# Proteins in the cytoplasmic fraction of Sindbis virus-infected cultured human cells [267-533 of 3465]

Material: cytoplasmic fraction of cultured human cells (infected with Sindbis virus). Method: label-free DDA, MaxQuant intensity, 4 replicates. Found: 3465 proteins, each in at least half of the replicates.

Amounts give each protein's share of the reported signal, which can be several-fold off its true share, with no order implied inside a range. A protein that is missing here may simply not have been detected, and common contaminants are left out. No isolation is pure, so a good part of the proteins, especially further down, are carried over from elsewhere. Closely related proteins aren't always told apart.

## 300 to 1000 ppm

  AARS1
  ABCE1
  ABCF1
  ACAT1
  ACOT7
  ACTN1
  ACTR1A
  ACTR3
  ADSL
  ADSS2
  AIFM1
  AIMP1
  AK2
  AKAP12
  AKR1B1
  ALDH18A1
  ALDH7A1
  ALYREF
  ANP32B
  ANXA2/ANXA2P2
  ANXA5
  APEX1
  APRT
  ARCN1
  ARF1/ARF3
  ARF4
  ASNS
  ATP5F1C
  ATP5PB
  ATP5PD
  ATP5PO
  BCAP31
  BSG
  BTF3
  BTF3L4
  CAP1
  CAPRIN1
  CAPZA1
  CAPZB
  CCAR2
  CD2AP
  CDC37
  CDK1
  CKAP4
  CKAP5
  CLIC1
  COPA
  COPB1
  COPB2
  COTL1
  CSDE1
  CSTB
  CTTN
  CYB5R3
  DCTN1
  DCTN2
  DDB1
  DDOST
  DDT/DDTL
  DDX1
  DDX21
  DDX39B
  DDX46
  DDX5
  DDX6
  DHX15
  DHX9
  DIAPH1
  DLD
  DNM1L
  DPYSL2
  DUT
  ECHS1
  EFTUD2
  EIF2S1
  EIF2S3/EIF2S3B
  EIF3D
  EIF3E
  EIF3F
  EIF3G
  EIF3L
  EIF3M
  EIF4A3
  EIF4H
  EIF5B
  ENAH
  ENSA
  ESD
  ETF1
  EWSR1
  EZR
  FARSA
  FARSB
  FDPS
  FEN1
  FKBP1A
  FKBP3
  FLNB
  FSCN1
  FUS
  G6PD
  GARS1
  GATD3
  GLRX3
  GLUD1/GLUD2
  GMPS
  GOT1
  GSPT1
  GSR
  GSTO1
  HACD3
  HARS1
  HDLBP
  HK1
  HMGA1
  HMGCS1
  HNRNPA3
  HNRNPAB
  HNRNPC
  HNRNPF
  HNRNPL
  HSD17B4
  HYOU1
  IGF2BP1
  ILF2
  IMMT
  IPO7
  IRS4
  KARS1
  KHDRBS1
  KPNA2
  LCP1
  LRRC59
  LUC7L2/FMC1
  MAGOHB
  MAP1B
  MAP4
  MARCKS
  MAT2A
  MATR3
  MCM2
  MCM3
  MCM4
  MCM5
  MCM6
  MCM7
  MYL12A/MYL12B/MYL9
  MYL6
  NAA10
  NAA15
  NAMPT
  NARS1
  NUCKS1
  OLA1
  PABPC4
  PCBP1
  PCMT1
  PDCD6IP
  PDHB
  PFAS
  PITPNB
  PNP
  PPP2R2A
  PRDX4
  PRPF8
  PRPS1
  PSAT1
  PSMA3
  PSMA5
  PSMA6
  PSMB1
  PSMB4
  PSMB5
  PSMC1
  PSMC2
  PSMC3
  PSMC4
  PSMC5
  PSMC6
  PSMD1
  PSMD11
  PSMD13
  PSMD3
  PSMD6
  PSMD7
  PSME3
  RAB11B
  RAB1B/RAB1C
  RAB5C
  RANGAP1
  RBBP4
  RBBP7
  RBM8A
  RPA1
  RPL14
  RPL18A
  RPL19
  RPL26
  RPL27A
  RPL28
  RPL29
  RPL32
  RPL34
  RPL35
  RPL36
  RPL38
  RPN2
  RPS12
  RPS17
  RPS21
  RPS23
  RPS24
  RPS25
  RPS26/RPS26P11
  RPS27
  RPS28
  RPS5
  RPS7
  RRM1
  RTCB
  SAE1
  SARS1
  SEPTIN2
  SERPINH1
  SF3A1
  SF3B1
  SF3B2
  SF3B3
  SFPQ
  SFXN1
  SLC25A13
  SLC25A6
  SMC1A
  SMC2
  SMC3
  SMC4
  SNRNP200
  SOD1
  SRM
  SRP72
  SRRM2
  SRSF2
  SSRP1
  STMN1
  SUMO2
  SUPT5H
  TALDO1
  TFRC
  TNPO1
  TPM4
  TPR
  TPT1
  TTLL12
  TUBA1C
  TUBB2A
  TXNDC5
  U2AF2
  UBE2N/UBE2NL
  UBE2V2
  UPF1
  USP14
  USP5
  VDAC3
  VPS35
  WARS1
  WDR1
  YWHAQ